X-linked retinitis pigmentosa GTPase regulator (RPGR), Homo sapiens

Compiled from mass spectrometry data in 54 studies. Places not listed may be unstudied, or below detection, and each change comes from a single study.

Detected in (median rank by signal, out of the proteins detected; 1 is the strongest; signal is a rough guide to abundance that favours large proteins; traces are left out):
- MOLM-13 cells — rank 1900 of 3800 (1 study)
- HL-60 cells — rank 2000 of 3800 (1 study)
- iPSC-derived dopaminergic neurons — rank 3800 of 8800 (1 study)
- nasal epithelium ALI culture — rank 2700 of 4300 (1 study)
- MIA PaCa-2 cells — rank 3800 of 7700 (2 studies, 2000 to 5500)
- testis — rank 3400 of 5700 (1 study)
- 1321N1 cells — rank 4800 of 11000 (1 study)
- SH-SY5Y cells — rank 3900 of 6500 (2 studies, 1900 to 5900)
- SUM159PT cells — rank 4200 of 7200 (1 study)
- ovarian tumor — rank 4700 of 8900 (1 study)
- HEK293T cells — rank 4100 of 6700 (4 studies, 2100 to 6000)
- Jurkat cells — rank 4500 of 7700 (1 study)
- sperm — rank 4200 of 6800 (2 studies, 2800 to 5600)
- dermal microvascular endothelial cells — rank 4200 of 6500 (1 study)
- A375 cells — rank 4700 of 7900 (2 studies, 3600 to 5900)
- U937 cells — rank 4300 of 6400 (1 study)
- SW1463 cells — rank 5000 of 8600 (1 study)
- U1 cells (Homo sapiens with Human immunodeficiency virus 1) — rank 4400 of 6400 (1 study)
- A549 cells — rank 4900 of 8000 (4 studies, 4800 to 6300)
- HEK293 Flp-In cells — rank 5100 of 8400 (1 study)
- KBM-7 cells — rank 5100 of 7500 (1 study)
- SW620 cells — rank 5200 of 7900 (1 study)
- SW480 cells — rank 5300 of 8200 (2 studies, 5000 to 5700)
- cerebral organoids — rank 5200 of 7800 (1 study)
- PSN1 cells — rank 5800 of 8900 (1 study)
- A549 cells (Homo sapiens with Influenza A virus) — rank 6100 of 8800 (2 studies, 5900 to 6300)

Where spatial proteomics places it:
- cytosol, including cytoskeleton — U251 cells
- cytosol — HEK293 cells

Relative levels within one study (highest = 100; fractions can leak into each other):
- HCC1569 cells 100, BT-549 cells 90, HCC1954 cells 81, SK-BR-3 cells 56, down to HCC70 cells 43
- MDA-MB-231 cells 100, BT-549 cells 65, MDA-MB-453 cells 60, HCC2157 cells 58, down to SUM185PE cells 40
- PEER cells 100, A3 cells 91, BE-13 cells 91, Jurkat cells 87, down to COG-LL-402h cells 38
- fractions of neural stem cells: cytosol 100, whole 98, nucleus 31

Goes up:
- chronic BRAF-inhibitor resistant vs parental, both DMSO-treated, in human K029A melanoma cells: 1.5-fold (n=3)

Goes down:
- covalent PIN1 inhibitor CL41 vs DMSO, in cultured human cells: 1.4-fold (n=2)
- covalent PIN1 inhibitor CL71 vs DMSO, in cultured human cells: 1.4-fold (n=2)
- embryoid body differentiation vs undifferentiated stem cells, in embryoid bodies differentiated from human HS980 embryonic stem cells vs human HS980 embryonic stem cells: 1.5-fold (n=3)
- MLN4924 vs DMSO in cysteine-free medium, in human HEK293T cells: 2-fold (n=4)
- serum starvation (0.01% FBS, 1 day) vs complete medium, in proliferative early-passage human IMR90 lung fibroblasts: quantified only in untreated (n=3)
- differentiation day 2 (48 h) vs proliferating myoblasts (day -1), in immortalized human KM155C25 skeletal muscle satellite cells: 1.3-fold (n=3)
- differentiation day 3 (72 h) vs proliferating myoblasts (day -1), in immortalized human KM155C25 skeletal muscle satellite cells: 1.4-fold (n=3)
- differentiation day 4 (96 h) vs proliferating myoblasts (day -1), in immortalized human KM155C25 skeletal muscle satellite cells: 1.5-fold (n=3)
- palbociclib (7 days) vs DMSO, in serum-containing medium, in human MDA-MB-231 breast cancer cells: 1.4-fold (n=2)
- palbociclib (7 days) vs DMSO, serum-free medium for the last 24 h, in human MDA-MB-231 breast cancer cells: 1.4-fold (n=3)
- 5 uM brequinar (24 h) vs DMSO, in human PaTu-8902 pancreatic cancer cells: 1.6-fold (n=3)
- MVA infection (12 h) vs mock-infected (12 h), in PMA-differentiated human THP-1 macrophages: 1.4-fold (n=2)
- MVA infection with cytosine arabinoside (12 h) vs mock-infected (12 h), in PMA-differentiated human THP-1 macrophages: 1.3-fold (n=2)

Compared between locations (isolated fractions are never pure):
- nucleus vs cytosol, resting cells, in Homo sapiens CD4+ T cells: 3.4-fold lower (n=3)
- membrane/organelle fraction vs cytosol, resting cells, in Homo sapiens CD4+ T cells: 1.9-fold lower (n=3)
- FOXJ1-positive vs FOXJ1-negative epithelium, in laser-microdissected epithelial cells from human fallopian tube lesions and high-grade serous carcinoma: 1.7-fold higher (n=25)
- nucleus vs whole cell input, in human neural stem cells: 3.2-fold lower (n=4)
- nucleus vs cytosol, in human neural stem cells: 3.1-fold lower (n=4)

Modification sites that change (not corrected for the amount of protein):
- K90 acetylation (Q92834): HDAC3 knockout with catalytically inactive HDAC3 vs wild type, in human HAP1 cells: 1.7-fold lower (n=3)
- S518 phosphorylation (Q92834): cisplatin for 24 h vs untreated, V5 control cells, in human OVCAR5 ovarian cancer cells: 1.7-fold lower (n=4)
- S518 phosphorylation (Q92834): DYRK1B-SFB overexpression (doxycycline, 36 h) vs DYRK1B control line, in human RPE1 epithelial cells: 1.6-fold lower (n=2)
- S961 phosphorylation (Q92834): 10% serum (10 min) vs untreated, in human BT-474 cells: 2.2-fold lower (n=4)
- S961 phosphorylation (Q92834): Salmonella infection (30 min) vs uninfected, in human HCT116 cells: 1.7-fold higher (n=3)
- S961 phosphorylation (Q92834): USP7 inhibitor (2 h) vs untreated, in human retinal pigment epithelial cells: 1.4-fold higher (n=3)
- S961 phosphorylation (Q92834): okadaic acid vs untreated, in human retinal pigment epithelial cells: 1.3-fold higher (n=3)